Sav1 (Protein salvador homolog 1) in Mus musculus

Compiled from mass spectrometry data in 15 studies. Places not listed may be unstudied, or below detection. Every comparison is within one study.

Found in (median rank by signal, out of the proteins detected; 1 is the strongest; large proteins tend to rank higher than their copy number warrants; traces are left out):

podocytes: rank 3900 of 7400 (1 study)
mIMCD3 cells: rank 3500 of 5400 (1 study)
glomerulus: rank 3800 of 6300 (1 study)
pancreatic cancer cells: rank 4400 of 7100 (1 study)
subcutaneous adipose tissue: rank 5100 of 8700 (1 study)
round spermatids: rank 4700 of 7000 (1 study)
spinal cord stem cell cultures: rank 4900 of 7700 (1 study)
visceral adipose tissue: rank 5400 of 8700 (1 study)
lung: rank 5800 of 9700 (1 study)
fibroblasts: rank 5300 of 7900 (1 study)
glomeruli: rank 6200 of 9700 (1 study)

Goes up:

day 3 vs day 0 of reprogramming, CYLD-deficient — mouse embryonic fibroblasts and early iPSC colonies during reprogramming with Yamanaka factors — 2.5-fold (n=3)
early pachytene vs zygotene spermatocytes — sorted male germ cells from mouse testis — 1.6-fold (n=3)

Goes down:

IgE and IL-33 vs untreated — cultured primary mouse mast cells — 1.7-fold (n=4)
IL-4 and IL-33 vs untreated — cultured primary mouse mast cells — 1.7-fold (n=4)
IgE, IL-4 and IL-33 vs untreated — cultured primary mouse mast cells — 2-fold (n=4)
round spermatids vs late diplotene spermatocytes — sorted male germ cells from mouse testis — 1.7-fold (n=3)

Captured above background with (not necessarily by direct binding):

PSD95 intrabody-TurboID vs control TurboID, wild-type mice, 6 months — biotinylated proteins captured from hippocampal CA1 pyramidal neurons of mice — quantified only in WT 6m PSD95 (n=4)
PSD95-TurboID in stratum oriens vs control TurboID — biotinylated proteins captured from hippocampal CA1 of mice — quantified only in Stratum oriens (n=4)
PSD95-TurboID in stratum radiatum vs control TurboID — biotinylated proteins captured from hippocampal CA1 of mice — quantified only in Stratum radiatum (n=4)
Homer1 intrabody-TurboID vs control TurboID — biotinylated proteins captured from hippocampal CA1 pyramidal neurons of mice — 4.3-fold (n=4)

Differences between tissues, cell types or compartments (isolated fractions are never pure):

lung vs liver, ZT10 — Mus musculus nuclear extract — 5-fold higher (n=3)

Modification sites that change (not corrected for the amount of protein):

S137 phosphorylation (Q8VEB2): dexamethasone vs untreated, both insulin-stimulated — mouse 3T3-L1 adipocytes differentiated in culture — 2-fold higher (n=4)
S95 phosphorylation (Q8VEB2): chronic insulin vs untreated, both insulin-stimulated — mouse 3T3-L1 adipocytes differentiated in culture — 2.6-fold higher (n=4)
S95 phosphorylation (Q8VEB2): dexamethasone vs untreated, both insulin-stimulated — mouse 3T3-L1 adipocytes differentiated in culture — 3-fold higher (n=4)
S95 phosphorylation (Q8VEB2): dexamethasone vs untreated, both unstimulated — mouse 3T3-L1 adipocytes differentiated in culture — 2.5-fold higher (n=4)
S95 phosphorylation (Q8VEB2): Fgfr2 lacking exon 18 overexpression vs GFP — mouse NMuMG mammary epithelial cells stably expressing the indicated construct — quantified only in GFP control (n=4)
S95 phosphorylation (Q8VEB2): Fgfr2 lacking exon 18 vs full-length Fgfr2 — mouse NMuMG mammary epithelial cells stably expressing the indicated construct — quantified only in Fgfr2-FL (n=4)
Y134 phosphotyrosine (Q8VEB2): Fgfr2 lacking exon 18 vs full-length Fgfr2 — mouse NMuMG mammary epithelial cells stably expressing the indicated construct — quantified only in Fgfr2-dE18 (n=3)
Y157 phosphotyrosine (Q8VEB2): Fgfr2 lacking exon 18 vs full-length Fgfr2 — mouse NMuMG mammary epithelial cells stably expressing the indicated construct — 5.4-fold higher (n=3)
Y159 phosphotyrosine (Q8VEB2): Fgfr2 lacking exon 18 vs full-length Fgfr2 — mouse NMuMG mammary epithelial cells stably expressing the indicated construct — 5.4-fold higher (n=3)